# Gallus gallus MGAT2 (Alpha-1,6-mannosyl-glycoprotein 2-beta-N-acetylglucosaminyltransferase)

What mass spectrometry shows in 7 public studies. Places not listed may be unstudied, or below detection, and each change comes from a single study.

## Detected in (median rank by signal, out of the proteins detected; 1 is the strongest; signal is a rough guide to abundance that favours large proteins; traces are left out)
DT40 cells: no. 1300 of 5100 (2 studies, 950 to 1600)
liver: no. 1400 of 5300 (1 study)
chondrogenic micromass culture: no. 2100 of 5900 (1 study)
midbrain: no. 3300 of 5800 (1 study)
bursa of Fabricius (Gallus gallus with Reticuloendotheliosis virus): no. 3400 of 5600 (1 study)

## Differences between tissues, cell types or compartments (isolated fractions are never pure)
migrasomes (collagen) vs cell body [Gallus gallus embryo cells]: 2.5-fold higher (n=3)